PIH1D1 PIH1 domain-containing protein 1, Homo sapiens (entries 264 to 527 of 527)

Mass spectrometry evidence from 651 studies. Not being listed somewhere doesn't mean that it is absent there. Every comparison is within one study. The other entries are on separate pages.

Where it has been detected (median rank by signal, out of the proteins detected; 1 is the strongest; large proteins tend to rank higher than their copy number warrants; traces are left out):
- HEL cells; rank 3000 of 5500 (1 study)
- skin organoid epidermis; rank 3400 of 7100 (1 study)
- left ventricle; rank 2900 of 5000 (1 study)
- iPSC-derived astrocytes (Homo sapiens with JC polyomavirus); rank 3500 of 7600 (1 study)
- CD34+ bone marrow cells; rank 2600 of 4100 (1 study)
- HepG2 cells; rank 3500 of 7200 (15 studies, middle half 2800 to 4100)
- fibroblasts (Homo sapiens with human cytomegalovirus); rank 3300 of 6600 (1 study)
- trophoblast stem cells; rank 2700 of 4400 (1 study)
- NCI-H929 cells; rank 3800 of 8500 (1 study)
- peripheral blood leukemia cells; rank 3100 of 5600 (3 studies, 2900 to 3400)
- MDA-MB-468 cells; rank 3900 of 8800 (2 studies, 3300 to 4500)
- tumor pericytes; rank 3100 of 5600 (1 study)
- HAP1 cells; rank 3500 of 7100 (9 studies, middle half 3000 to 3600)
- T cells; rank 3100 of 5400 (1 study)
- VL-17A cells; rank 3300 of 6100 (1 study)
- ML-2 cells; rank 3200 of 5800 (1 study)
- VCaP cells; rank 3300 of 6300 (2 studies, 3300 to 3400)
- monocyte-derived macrophages; rank 3200 of 5800 (1 study)
- EGI-1 cells; rank 3200 of 5800 (1 study)
- KURAMOCHI cells; rank 3000 of 5100 (1 study)
- RCC4 cells; rank 3400 of 6300 (1 study)
- COR-L24 cells; rank 3900 of 8500 (1 study)
- LNCaP cells; rank 3400 of 6400 (4 studies, 3000 to 4400)
- intestinal epithelial cell monolayers; rank 3200 of 5500 (1 study)
- OVCAR-8 cells; rank 3400 of 6300 (2 studies, 3400 to 3500)
- lentoid bodies; rank 4000 of 8700 (1 study)
- LPS141 cells; rank 3500 of 6600 (1 study)
- ME-1 cells; rank 3300 of 5800 (1 study)
- A-498 cells; rank 3700 of 7400 (1 study)
- NCI-H1975 cells; rank 3900 of 7900 (1 study)
- Merkel cell carcinoma xenograft tumor (Homo sapiens with Mus musculus); rank 4500 of 11000 (1 study)
- T-ALL cells; rank 3700 of 7500 (1 study)
- SD-1 cells; rank 3300 of 5700 (1 study)
- JHOC-5 cells; rank 3600 of 6900 (2 studies, 3200 to 4000)
- breast tumor; rank 3000 of 4600 (3 studies, 2700 to 3000)
- pancreatic islets; rank 3600 of 6900 (1 study)
- gastric cancer cell lines; rank 3800 of 7500 (1 study)
- pericytes (Homo sapiens with Human immunodeficiency virus 1 with Severe acute respiratory syndrome coronavirus 2); rank 3500 of 6500 (1 study)
- MRC-5 cells (Homo sapiens with Simian adenovirus Y25 with Severe acute respiratory syndrome coronavirus 2); rank 3400 of 5900 (1 study)
- AML cells; rank 3400 of 5800 (4 studies, 2300 to 3900)
- pericytes (Homo sapiens with Severe acute respiratory syndrome coronavirus 2); rank 3500 of 6500 (1 study)
- EOL-1 cells; rank 3400 of 5900 (1 study)
- peripheral blood AML blasts; rank 3300 of 5500 (1 study)
- colon goblet cells; rank 3600 of 6800 (1 study)
- iPSC-derived neurons; rank 3800 of 7500 (4 studies, 1900 to 4600)
- THP-1 macrophages (Homo sapiens with Vaccinia virus); rank 3800 of 7200 (1 study)
- DKFZ-BT40 cells; rank 3300 of 5600 (1 study)
- AsPC-1 cells; rank 3200 of 5300 (2 studies, 2300 to 4200)
- AML blasts; rank 3400 of 5800 (2 studies, 3100 to 3600)
- KG-1 cells; rank 3500 of 6000 (1 study)
- SK-MEL-2 cells; rank 3600 of 6600 (1 study)
- SK-MEL-239 cells; rank 3000 of 4700 (1 study)
- MM6 cells; rank 3400 of 5900 (1 study)
- naive pluripotent stem cells; rank 2900 of 4300 (1 study)
- induced neurons; rank 3900 of 7600 (3 studies, 3100 to 5100)
- GAMG cells; rank 3800 of 7000 (2 studies, 3600 to 3900)
- acute myeloid leukemia cells; rank 2900 of 4300 (1 study)
- ES-2 cells; rank 3100 of 4800 (1 study)
- IMR-90 cells; rank 3900 of 7500 (1 study)
- tumor; rank 3600 of 6200 (1 study)
- Flp-In T-REx 293 cells; rank 4100 of 8300 (1 study)
- glioblastoma cells; rank 3800 of 7200 (3 studies, 3000 to 4400)
- PSN1 cells; rank 4300 of 8900 (1 study)
- OCI-AML3 cells; rank 3000 of 4300 (3 studies, 2700 to 3100)
- transplanted colon organoids; rank 3700 of 6700 (1 study)
- A549-hACE2 cells (Homo sapiens with Severe acute respiratory syndrome coronavirus 2); rank 3700 of 6700 (1 study)
- MCF7 and T47D cells; rank 3900 of 7400 (1 study)
- 1BR3-hTERT cells; rank 3900 of 7400 (1 study)
- Huh7 xenograft tumor (Homo sapiens with Mus musculus); rank 3000 of 4400 (1 study)
- CD34+ hematopoietic stem/progenitor cells; rank 3800 of 7000 (1 study)
- iPSC-derived macrophages; rank 4400 of 9100 (1 study)
- Kasumi-1 cells; rank 3100 of 4500 (3 studies, 2800 to 3200)
- A549-hACE2 cells; rank 3800 of 6700 (1 study)
- NCI-H2030 cells; rank 3400 of 5600 (2 studies, 3300 to 3600)
- MIA PaCa-2 cells; rank 3700 of 6500 (6 studies, 2700 to 4300)
- A1847 cells; rank 3000 of 4400 (1 study)
- glioma stem cells; rank 4200 of 8500 (2 studies, 3600 to 4800)
- bile duct; rank 3100 of 4600 (1 study)
- OVSAHO cells; rank 3200 of 5000 (1 study)
- luminal progenitor cells; rank 3500 of 5800 (1 study)
- HT-1080 cells; rank 4200 of 8200 (3 studies, 2900 to 4900)
- HFFF-TERT fibroblasts (Homo sapiens with Human betaherpesvirus 5); rank 3900 of 7000 (2 studies, 3600 to 4200)
- iPSC-derived myoblasts; rank 3500 of 5700 (1 study)
- iPSC-derived neural cells; rank 4200 of 8300 (1 study)
- JJN-3 cells; rank 4300 of 8400 (1 study)
- microglia; rank 4000 of 7200 (1 study)
- MRC-5 cells; rank 3600 of 5900 (1 study)
- NCI-H660 cells; rank 4500 of 9500 (1 study)
- lung microvascular endothelial cells; rank 3200 of 4600 (1 study)
- ovarian clear cell carcinoma cells; rank 3700 of 6100 (1 study)
- articular chondrocytes; rank 4000 of 7200 (1 study)
- ovarian tumor; rank 4300 of 8100 (2 studies, 3800 to 4800)
- iPSC-derived neuronal cells; rank 4200 of 7600 (1 study)
- vertebra; rank 3600 of 5700 (1 study)
- AGS cells; rank 3500 of 5300 (3 studies, 2800 to 3500)
- peripheral blood mononuclear cells; rank 3800 of 6300 (3 studies, 3400 to 3900)
- THP-1 cells (Homo sapiens with Semliki Forest virus); rank 3400 of 4900 (1 study)
- BT-549 cells; rank 4000 of 7000 (3 studies, 2600 to 4600)
- ARPE-19 cells; rank 4400 of 8300 (1 study)
- valve interstitial cells; rank 4200 of 7600 (1 study)
- TIG-3 cells; rank 4000 of 6700 (1 study)
- urothelial cells; rank 4200 of 7500 (1 study)
- testis; rank 3700 of 5700 (1 study)
- BT-20 cells; rank 3800 of 6000 (2 studies, 2300 to 5300)
- HMC3 cells; rank 4400 of 8100 (2 studies, 3600 to 5100)
- urothelial cells (Homo sapiens with BK polyomavirus); rank 4200 of 7500 (1 study)
- bone marrow mesenchymal stromal cells; rank 3700 of 5800 (1 study)
- pericytes; rank 4000 of 6500 (1 study)
- kidney tubular epithelial cells; rank 4700 of 9200 (1 study)
- SKM-1 cells; rank 3800 of 6000 (1 study)
- DKFZ-BT66 cells; rank 3800 of 5700 (1 study)
- umbilical vein endothelial cells; rank 3900 of 6200 (2 studies, 3900 to 4000)
- SU.86.86 cells; rank 4500 of 7900 (1 study)
- stem cell-derived cerebral organoids; rank 3800 of 5600 (1 study)
- cerebral cortex; rank 3800 of 5500 (1 study)
- SK-N-BE(2) cells (Homo sapiens with Human alphaherpesvirus 3); rank 3900 of 5600 (1 study)
- TT cells; rank 4700 of 8100 (1 study)
- iPSC-derived retinal pigment epithelium; rank 4500 of 7600 (1 study)
- HaCaT cells (Homo sapiens with Human alphaherpesvirus 1); rank 4000 of 5800 (1 study)
- cortical organoids; rank 4100 of 6100 (1 study)
- renal proximal tubular epithelial cells (Homo sapiens with BK polyomavirus); rank 4500 of 7500 (1 study)
- Calu-3 cells; rank 4500 of 7400 (2 studies, 3900 to 5100)
- renal proximal tubular epithelial cells; rank 4500 of 7500 (1 study)
- iPSC-derived cardiac cells; rank 4300 of 6800 (1 study)
- WM239A cells; rank 4500 of 7200 (1 study)
- Calu-3 cells (Homo sapiens with Severe acute respiratory syndrome coronavirus 2); rank 4500 of 7400 (3 studies, 4100 to 4700)
- OECM-1 cells; rank 4300 of 6700 (1 study)
- lung; rank 5300 of 9800 (2 studies, 4900 to 5700)
- prostate cancer organoids; rank 4600 of 7100 (1 study)
- organotypic epidermis; rank 4500 of 6700 (1 study)
- jejunal mucosa; rank 4400 of 6400 (1 study)
- endothelial colony forming cells; rank 5000 of 8300 (1 study)
- kidney; rank 4400 of 6400 (1 study)
- OV231 cells; rank 4700 of 7200 (1 study)
- PEO1 cells; rank 4400 of 6300 (1 study)
- K029A cells; rank 4500 of 6600 (1 study)
- skin tumor; rank 4500 of 6500 (1 study)
- KBM-7 cells; rank 4900 of 7500 (1 study)
- cultured cancer cells; rank 5200 of 8300 (1 study)
- SEM cells; rank 5600 of 8100 (1 study)

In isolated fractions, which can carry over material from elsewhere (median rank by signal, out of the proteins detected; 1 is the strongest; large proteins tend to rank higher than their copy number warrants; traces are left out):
- rhabdomyosarcoma cells, membranes; rank 1200 of 4500 (1 study)

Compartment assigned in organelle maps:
- nucleus; U2OS cells, SGBS adipocytes, CFBE41o- cells

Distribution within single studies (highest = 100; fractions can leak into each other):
- haematopoietic and lymphoid cancer cell lines 100, bone cancer cell lines 63, stomach cancer cell lines 63, large intestine cancer cell lines 60, down to autonomic ganglia cancer cell lines 35
- SET-2 cells 100, HEL92.1.7 cells 99, UT-7 cells 95, OCI-AML5 cells 94, down to SKM-1 cells 49
- Huh7 cells 100, HLE cells 93, SNU-182 cells 86, HLF cells 84, down to SNU-387 cells 32
- Jurkat cells 100, K562 cells 99, BLM cells 95, A431 cells 90, down to NCI-H1975 cells 49
- HPAC cells 100, Panc 10.05 cells 85, SW1990 cells 56, MIA PaCa-2 cells 25, down to PANC-1 cells 21
- Huh7 cells 100, HLE cells 93, SNU-182 cells 86, HLF cells 83, down to SNU-387 cells 32
- NCI-H23 cells culture medium 100, NCI-H1437 cells culture medium 52, NCI-H1975 cells culture medium 44
- NIH:OVCAR-3 cells 100, A2780 cells 85, IGROV1 cells 68, KURAMOCHI cells 55, down to CaOV3 cells 37

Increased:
- SARS-CoV-2 infection (24 h) vs mock [human Calu-3 cells]: 1.6-fold (n=3)
- iPSC 201B7 vs parental dermal fibroblasts [human induced pluripotent stem cells 201B7 vs human dermal fibroblasts HDF1388 in culture]: 2.7-fold (n=3)
- hepatocellular carcinoma tumor vs adjacent non-tumor tissue [liver tissue from patients with hepatocellular carcinoma]: 1.7-fold (n=124)
- hepatocellular carcinoma vs intrahepatic cholangiocarcinoma on normal liver [fresh-frozen tumour tissue from patients with liver or bile duct cancers]: 2.9-fold (n=6)
- 48 h after enzymatic dissociation vs undissociated monolayer [human induced pluripotent stem cell-derived retinal pigment epithelium monolayers]: 1.3-fold (n=3)
- 10 µM TBBPS vs DMSO (8 days) [in vitro differentiated human SGBS adipocytes]: 1.7-fold (n=4)
- 4 days vs 0 min of differentiation [human pluripotent stem cells differentiating into cerebral organoids]: 1.3-fold (n=4)

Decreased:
- PeS-9 (4 µM, 48 h) vs DMSO vehicle [human 22Rv1 prostate cancer cells]: 1.5-fold (n=3)
- actinomycin D + nutlin-3a vs untreated [human A549 lung carcinoma cells (lysate)]: 3.7-fold (n=3)
- prototypic OROV BeAn infection vs mock [brain organoids derived from human induced pluripotent stem cells]: 1.6-fold (n=3)
- 1% O2 vs 20% O2 for 7 days [primary human coronary artery endothelial cells cultured for 7 days]: 2-fold (n=5)
- cortical organoids (IDMA medium) vs undifferentiated iPSCs [10-week cortical organoids differentiated from human induced pluripotent stem cells vs human induced pluripotent stem cells (UCLiOO017-A-1 line)]: 1.9-fold (n=3)
- cortical organoids (BrainPhys medium) vs undifferentiated iPSCs [10-week cortical organoids differentiated from human induced pluripotent stem cells vs human induced pluripotent stem cells (UCLiOO017-A-1 line)]: 4.3-fold (n=3)
- embryoid body differentiation vs undifferentiated stem cells [embryoid bodies differentiated from human HS980 embryonic stem cells vs human HS980 embryonic stem cells]: 1.4-fold (n=3)
- orthochromatic stage vs polychromatophilic stage [FACS-sorted erythroid cells from in vitro differentiation of human CD34+ hematopoietic stem and progenitor cells]: 1.9-fold (n=4)
- MRPS31 knockout vs wild type [human HEK293 cells]: 1.8-fold (n=4)
- day 12 of hepatogenic differentiation vs day 0 undifferentiated [human induced pluripotent stem cells undergoing hepatogenic differentiation]: 2.8-fold (n=4)
- sodium butyrate plus IL-5 (5 days) vs undifferentiated [human HL-60 clone 15 cells]: 1.8-fold (n=4)
- narciclasine (24 h) vs DMSO [human HMC3 microglial cells]: 1.6-fold (n=3)
- Torin2 (24 h) vs DMSO [human HMC3 microglial cells]: 1.5-fold (n=3)
- induced hepatocytes vs iPSCs, both control [induced hepatocytes differentiated from human iPSCs in culture vs human induced pluripotent stem cells]: 1.6-fold (n=5)
- Ngn2-induced neurons (18 days) vs hiPSCs [human hiPSC-derived Ngn2-induced neurons vs human hiPSCs]: 6.8-fold (n=2)
- day 2 vs day 0 of neuronal differentiation [H9 human embryonic stem cells differentiating into induced neurons by NGN2 induction]: 1.3-fold (n=2)
- day 4 vs day 0 of neuronal differentiation [H9 human embryonic stem cells differentiating into induced neurons by NGN2 induction]: 1.7-fold (n=2)
- day 6 vs day 0 of neuronal differentiation [H9 human embryonic stem cells differentiating into induced neurons by NGN2 induction]: 1.8-fold (n=2)
- day 8 vs day 0 of neuronal differentiation [H9 human embryonic stem cells differentiating into induced neurons by NGN2 induction]: 1.6-fold (n=2); this study has 2 more such comparisons
- day 7 of neuronal induction vs undifferentiated iPSCs [human iPSC-derived cells carrying doxycycline-inducible NGN2, cultured feeder-free]: 1.6-fold (n=3)
- day 14 of neuronal induction vs undifferentiated iPSCs [human iPSC-derived cells carrying doxycycline-inducible NGN2, cultured feeder-free]: 2.1-fold (n=3)
- day 3 of neuronal differentiation vs undifferentiated iPSCs [human KOLF2.1J iPSCs differentiated into neurons in culture]: 1.7-fold (n=5)
- day 7 of neuronal differentiation vs undifferentiated iPSCs [human KOLF2.1J iPSCs differentiated into neurons in culture]: 2.3-fold (n=5)
- day 10 of neuronal differentiation vs undifferentiated iPSCs [human KOLF2.1J iPSCs differentiated into neurons in culture]: 1.8-fold (n=5)
- day 14 of neuronal differentiation vs undifferentiated iPSCs [human KOLF2.1J iPSCs differentiated into neurons in culture]: 1.8-fold (n=5); this study has 2 more such comparisons
- day 5 vs day 0 of doxycycline-induced NGN3 differentiation [human NGN3-inducible iPSC-derived neurons (NGN3m line) differentiated in culture]: 2.4-fold (n=3)
- day 5 vs day 3 of doxycycline-induced NGN3 differentiation [human NGN3-inducible iPSC-derived neurons (NGN3m line) differentiated in culture]: 2-fold (n=3)
- day 7 of differentiation vs day 0 iPSCs [human Ff-I01 iPSCs differentiated into hepatocyte-like cells in 2D culture]: 2.5-fold (n=3)
- day 9 of differentiation vs day 0 iPSCs [human Ff-I01 iPSCs differentiated into hepatocyte-like cells in 2D culture]: 2.4-fold (n=3)
- day 11 of differentiation vs day 0 iPSCs [human Ff-I01 iPSCs differentiated into hepatocyte-like cells in 2D culture]: 2.3-fold (n=3)
- day 13 of differentiation vs day 0 iPSCs [human Ff-I01 iPSCs differentiated into hepatocyte-like cells in 2D culture]: 2.7-fold (n=3); this study has 2 more such comparisons
- basal-out suspension culture vs Matrigel culture, both in differentiation medium for 6 days [human jejunal enteroids derived from adult stem cells]: 3.7-fold (n=4)
- apical-out suspension culture vs Matrigel culture, both in differentiation medium for 6 days [human jejunal enteroids derived from adult stem cells]: 6-fold (n=4)
- differentiation day 3 (72 h) vs proliferating myoblasts (day -1) [immortalized human KM155C25 skeletal muscle satellite cells]: 1.3-fold (n=3)
- differentiation day 4 (96 h) vs proliferating myoblasts (day -1) [immortalized human KM155C25 skeletal muscle satellite cells]: 1.3-fold (n=3)
- MALAT1 knockdown vs negative control [human LM3 hepatocellular carcinoma cells]: 1.8-fold (n=3)
- day 15 of differentiation vs day 0, wild type [human LUHMES cells differentiated towards neurons in culture]: 2.2-fold (n=3)
- palbociclib (7 days) vs DMSO, in serum-containing medium [human MDA-MB-231 breast cancer cells]: 1.5-fold (n=2)
- palbociclib (7 days) vs DMSO, serum-free medium for the last 24 h [human MDA-MB-231 breast cancer cells]: 1.3-fold (n=3)
- doxycycline-induced CDS2 knockout vs DMSO vehicle [human MP41 uveal melanoma cells expressing Cas9 with a doxycycline-inducible CDS2 sgRNA]: 1.4-fold (n=3)
- doxycycline-induced CDS2 knockout vs DMSO vehicle [human OMM2.5 uveal melanoma cells expressing Cas9 with a doxycycline-inducible CDS2 sgRNA]: 1.4-fold (n=3)
- BCL2 inhibitor (72 h) vs DMSO [human high-grade serous ovarian cancer cells]: 1.7-fold (n=3)
- MEK inhibitor (72 h) vs DMSO [human high-grade serous ovarian cancer cells]: 1.5-fold (n=3)
- day 3 vs day 0 of neuronal induction, 2D culture [human ReNcell neural stem cells differentiated into neurons]: 1.6-fold (n=2)
- day 8 vs day 0 of neuronal induction, 2D culture [human ReNcell neural stem cells differentiated into neurons]: 1.8-fold (n=2)
- day 18 vs day 0 of neuronal induction, 2D culture [human ReNcell neural stem cells differentiated into neurons]: 2-fold (n=2)
- day 3 vs day 0 of neuronal induction, 3D culture [human ReNcell neural stem cells differentiated into neurons]: 1.4-fold (n=2); this study has 2 more such comparisons
- FT671 vs DMSO, undifferentiated [human SH-SY5Y neuroblastoma cells]: 1.8-fold (n=3)
- Semliki Forest virus infection vs mock [human THP-1 cells]: 3-fold (n=4)
- PMA-differentiated M0 macrophages vs undifferentiated THP-1 monocytes [PMA-differentiated human THP-1 macrophages vs human THP-1 cells]: 1.5-fold (n=3)

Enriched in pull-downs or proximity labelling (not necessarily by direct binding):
- GFP-RPB1 pull-down vs blocked beads, UV-irradiated wild-type cells [GFP-Trap pull-downs from human cells expressing GFP-RPB1]: 29-fold (n=4)
- TurboID-KCNK3 pull-down vs YFP or empty-vector control [streptavidin pull-downs of biotinylated proteins from human cells expressing TurboID constructs]: quantified only in TurboID-KCNK3 (n=4)
- C-terminally tagged ULK1 proximity labeling vs HA-miniTURBO-GFP [miniTURBO proximity-labeling pull-downs from human cells stably expressing HA-miniTURBO constructs]: 4.8-fold (n=3)
- N-terminally tagged ATG13 proximity labeling vs HA-miniTURBO-GFP [miniTURBO proximity-labeling pull-downs from human cells stably expressing HA-miniTURBO constructs]: 4-fold (n=3)
- BioID2-CRBN pull-down vs control [streptavidin pull-downs of biotinylated proteins from cultured human epithelial cells expressing BioID2 constructs]: 5.8-fold (n=5)
- RAF1 K375M-TurboID vs GFP-TurboID, both in full medium [streptavidin pull-downs of biotinylated proteins from human cells with doxycycline-inducible TurboID fusions]: 7-fold (n=3)
- RAF1 K375M-TurboID vs GFP-TurboID, both serum starved for 20 h [streptavidin pull-downs of biotinylated proteins from human cells with doxycycline-inducible TurboID fusions]: 6.6-fold (n=3)
- RAF1 K375M-TurboID vs GFP-TurboID, both amino acid starved for 30 min [streptavidin pull-downs of biotinylated proteins from human cells with doxycycline-inducible TurboID fusions]: 8.5-fold (n=3)
- RAF1 catalytic domain-TurboID vs GFP-TurboID, both in full medium [streptavidin pull-downs of biotinylated proteins from human cells with doxycycline-inducible TurboID fusions]: 3.5-fold (n=3); this study has 2 more such comparisons
- ATP5A pull-down vs mitochondrial-targeted control, empty vector, DMSO [streptavidin pull-downs of mitochondrial fractions from human cultured cells expressing TurboID (BF) fusions]: 6.6-fold (n=3)
- BirA*-GR pull-down vs BirA* alone, both vehicle-treated [BioID streptavidin pull-downs of BirA*-GR from human Flp-In T-REx 293 cells vs streptavidin pull-downs of BirA* control from human Flp-In T-REx 293 cells]: 2.4-fold (n=2)
- PIH1D1 BioID vs EGFP BioID, with FBS [streptavidin pull-downs of BioID-labelled proteins from human Flp-In T-REx 293 cells]: 75-fold (n=3)
- PIH1D1 BioID vs EGFP BioID, starvation [streptavidin pull-downs of BioID-labelled proteins from human Flp-In T-REx 293 cells]: 95-fold (n=3)
- RPAP3 BioID vs EGFP BioID, with FBS [streptavidin pull-downs of BioID-labelled proteins from human Flp-In T-REx 293 cells]: 69-fold (n=3)
- RPAP3 BioID vs EGFP BioID, starvation [streptavidin pull-downs of BioID-labelled proteins from human Flp-In T-REx 293 cells]: 110-fold (n=3); this study has 2 more such comparisons
- BirA*-METTL3 (N-terminal) pull-down vs NLS-BirA* [streptavidin BioID pull-downs from human HEK293 T-REx Flp-In cells]: 2.9-fold (n=4)
- BirA-ADAR1 p150 vs BirA-GFP, untreated [BioID proximity-labeling pull-downs from human Flp-In T-REx 293 cells]: 2-fold (n=3)
- BirA-ADAR1 p150 vs BirA-GFP, both interferon alpha 2a treated [BioID proximity-labeling pull-downs from human Flp-In T-REx 293 cells]: 2.5-fold (n=3)
- BirA-ADAR1 p150 EAA mutant vs BirA-GFP, both interferon alpha 2a treated [BioID proximity-labeling pull-downs from human Flp-In T-REx 293 cells]: 2.5-fold (n=3)
- PP1alpha pull-down vs GFP alone [Strep-Tactin pull-downs from human HEK293 Flp-In T-REx cells stably expressing Strep-HA tagged bait proteins]: quantified only in PP1alpha bait (n=3)
- BirA*-FLAG-HDLBP induced (doxycycline) vs uninduced, both with biotin [streptavidin pull-downs of biotinylated proteins from human HEK293 Flp-In T-REx cells carrying BirA*-FLAG-HDLBP]: quantified only in HDLBP BioID (n=2)
- SH-SZT2 pull-down (starved) vs SH-GFP pull-down [anti-Strep pull-downs from human HEK293 Flp-In T-REx cells inducibly expressing SH-tagged bait]: quantified only in SZT2 starved (n=6)
- FLAG-POLR3B wild type pull-down vs empty FLAG vector, both with riluzole [anti-FLAG pull-downs from human HEK293 cells transfected with FLAG-tagged constructs]: quantified only in WT riluzole (n=3)
- FLAG-POLR3B R103H pull-down vs empty FLAG vector, both with riluzole [anti-FLAG pull-downs from human HEK293 cells transfected with FLAG-tagged constructs]: quantified only in R103H riluzole (n=3)
- TurboID-CFTR WT pull-down vs non-transfected cells [streptavidin pull-downs of biotinylated proteins from human HEK293 cells]: quantified only in TurboID-CFTR WT (n=4)
- TurboID-TTC5 pull-down vs untagged cells, both DMSO [streptavidin pull-downs of biotinylated proteins from human Flp-In T-REx HEK293 cells]: 3.2-fold (n=2)
- ASDURF-FLAG pull-down vs empty FLAG vector [anti-FLAG pull-downs from human HEK293T cells]: quantified only in ASDURF-FLAG (n=3)
- wild-type RPAP3-FLAG pull-down vs empty FLAG vector [anti-FLAG pull-downs from human HEK293T cells]: 23-fold (n=3)
- wild-type 3xFLAG-RPAP3 pull-down vs empty FLAG vector [anti-FLAG pull-downs from human HEK293T cells]: quantified only in RPAP3 WT (n=3)
- PSMC2-BirA* pull-down vs BirA* alone [streptavidin pull-downs from human HEK293T (Flp-In T-REx 293) cells with tetracycline-induced expression of the biotin ligase BirA*, grown with biotin]: 13-fold (n=4)
- APEX2-HspB2 with equimolar HspB3 vs APEX2-NLS control [streptavidin pull-downs of biotinylated proteins from human HEK293T cells]: 2.8-fold (n=2)
- Af1521 beads vs empty beads, with wild-type PARP14 expressed [Af1521 macrodomain pull-downs from human HEK293T cells expressing YFP-PARP14 vs empty control-bead pull-downs from human HEK293T cells expressing YFP-PARP14]: quantified only in WT Af1521 (n=5, technical repeats)
- BioID2-LRRK2 pull-down vs BioID2 tag alone [BioID2 streptavidin pull-downs from human HEK293T cells]: 4.4-fold (n=9)
- IRE1α-TurboID vs V5-TurboID control, both with DMSO [streptavidin pull-downs of biotinylated proteins from human HMC-1.2 mast cell leukemia cells expressing IRE1α-TurboID vs streptavidin pull-downs of biotinylated proteins from human HMC-1.2 mast cell leukemia cells expressing V5-TurboID]: 2.9-fold (n=3)
- IRE1α-TurboID vs V5-TurboID control, both with tunicamycin [streptavidin pull-downs of biotinylated proteins from human HMC-1.2 mast cell leukemia cells expressing IRE1α-TurboID vs streptavidin pull-downs of biotinylated proteins from human HMC-1.2 mast cell leukemia cells expressing V5-TurboID]: 2.2-fold (n=3)
- IRE1β-TurboID vs V5-TurboID control, both with DMSO [streptavidin pull-downs of biotinylated proteins from human HMC-1.2 mast cell leukemia cells expressing IRE1β-TurboID vs streptavidin pull-downs of biotinylated proteins from human HMC-1.2 mast cell leukemia cells expressing V5-TurboID]: 4.5-fold (n=3)
- IRE1β-TurboID vs V5-TurboID control, both with tunicamycin [streptavidin pull-downs of biotinylated proteins from human HMC-1.2 mast cell leukemia cells expressing IRE1β-TurboID vs streptavidin pull-downs of biotinylated proteins from human HMC-1.2 mast cell leukemia cells expressing V5-TurboID]: 3.9-fold (n=3)
- IFNAR2-TurboID vs Lyn11-GFP-TurboID, no IFN-α2 [streptavidin pull-downs of biotinylated proteins from human MRC-5/hTERT lung fibroblasts expressing TurboID fusions]: quantified only in IFNAR2 0 min (n=3)
- TYK2-TurboID vs TurboID-GFP-NES, no IFN-α2 [streptavidin pull-downs of biotinylated proteins from human MRC-5/hTERT lung fibroblasts expressing TurboID fusions]: 6.5-fold (n=3)
- TYK2-TurboID vs TurboID-GFP-NES, both with IFN-α2 for 20 min [streptavidin pull-downs of biotinylated proteins from human MRC-5/hTERT lung fibroblasts expressing TurboID fusions]: 6.4-fold (n=3)
- TYK2-TurboID vs TurboID-GFP-NES, both with IFN-α2 for 120 min [streptavidin pull-downs of biotinylated proteins from human MRC-5/hTERT lung fibroblasts expressing TurboID fusions]: 8.8-fold (n=3)

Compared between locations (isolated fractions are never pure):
- nucleus vs cytosol, resting cells [Homo sapiens CD4+ T cells]: 2.5-fold lower (n=3)
- membrane/organelle fraction vs cytosol, resting cells [Homo sapiens CD4+ T cells]: 2.2-fold lower (n=3)
- FOXJ1-positive vs FOXJ1-negative epithelium [laser-microdissected epithelial cells from human fallopian tube lesions and high-grade serous carcinoma]: 1.6-fold higher (n=25)
- foreskin fibroblasts vs H9 embryonic stem cells [Homo sapiens]: 1.5-fold lower (n=3)
- foreskin fibroblasts vs HS980 embryonic stem cells [Homo sapiens]: 1.4-fold lower (n=3)
- nuclear fraction vs cytoplasmic fraction [Homo sapiens HEK293F cells]: 3-fold lower (n=4)
- HepG2 cells vs PH5CH hepatocytes [Homo sapiens]: 1.9-fold lower (n=3)
- KURAMOCHI vs NIHOVCAR3 cells [Homo sapiens]: 1.8-fold lower (n=6)
- nucleus vs whole cell input [human neural stem cells]: 1.7-fold lower (n=4)
- nucleus vs cytosol [human neural stem cells]: 1.6-fold lower (n=4)
- ductal organoids vs exocrine tissue [Homo sapiens]: quantified only in Ductal organoids (n=2)
- PC3 vs 22RV1 cells, both vehicle controls in full medium [Homo sapiens]: 2.7-fold lower (n=2)

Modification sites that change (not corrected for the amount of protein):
- S12 phosphorylation (Q9NWS0): 10% serum (10 min) vs untreated [human ML-1 cells]: 1.9-fold lower (n=4)
- S173 phosphorylation (Q9NWS0): 18 nM carfilzomib (24 h) vs DMSO [human MM.1S multiple myeloma cells]: 17-fold higher (n=3)
- Y194 phosphotyrosine (Q9NWS0): pirtobrutinib vs DMSO in wild-type BTK cells [human TMD8 lymphoma cells expressing BTK]: 1.6-fold lower (n=2)
- Y194 phosphotyrosine (Q9NWS0): pirtobrutinib vs DMSO in BTK L528W cells [human TMD8 lymphoma cells expressing BTK]: 1.7-fold lower (n=3)